Title: replication factor C, subunit 4, putative (Tb927.11.9550) in Trypanosoma brucei

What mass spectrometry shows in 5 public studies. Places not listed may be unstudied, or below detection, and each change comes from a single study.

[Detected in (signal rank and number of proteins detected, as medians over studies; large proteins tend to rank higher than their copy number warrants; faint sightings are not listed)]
- cultured cells  no. 1900 of 3700 (3 studies, 1600 to 2200)
- bloodstream form  no. 2000 of 3900 (1 study)

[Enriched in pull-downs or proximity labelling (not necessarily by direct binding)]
- eYFP-MVP1 pull-down vs untagged parental control, Triton X-100 low salt — anti-GFP pull-downs from procyclic-form Trypanosoma brucei brucei cells — 11x (n=3)